Title: Val-Gln

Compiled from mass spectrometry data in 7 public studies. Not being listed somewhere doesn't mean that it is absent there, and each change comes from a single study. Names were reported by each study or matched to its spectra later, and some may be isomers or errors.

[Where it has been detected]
- cultured cells (Eggerthella lenta)  1 study
- cultured cells (Fusobacterium nucleatum)  1 study
- jejunum lumen (Homo sapiens)  1 study
- intestinal lumen (Homo sapiens)  1 study
- stool (Homo sapiens)  1 study
- A549 cells (Homo sapiens)  1 study
- A549 cells (Homo sapiens with Rickettsia parkeri)  1 study
- feces (Homo sapiens)  1 study
- cultured cells (Veillonella parvula)  1 study
- feces (microbial community with Homo sapiens)  1 study

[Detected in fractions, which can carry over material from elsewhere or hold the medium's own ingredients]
- cultured cells, culture medium (Veillonella parvula)  1 study

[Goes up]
- colorectal adenoma vs healthy controls [human feces]: 2.2x (n=30)

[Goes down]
- 48 h vs 6 h of growth in CHG-R medium [anaerobic liquid cultures of Eggerthella lenta (cells and medium)]: 1.7x (n=3)
- 48 h vs 6 h of growth in Mega-R medium [anaerobic liquid cultures of Eggerthella lenta (cells and medium)]: 1.7x (n=3)

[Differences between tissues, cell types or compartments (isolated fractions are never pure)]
- cerebellum vs cerebral cortex, both 16 weeks old [Mus musculus]: 13x lower (n=16)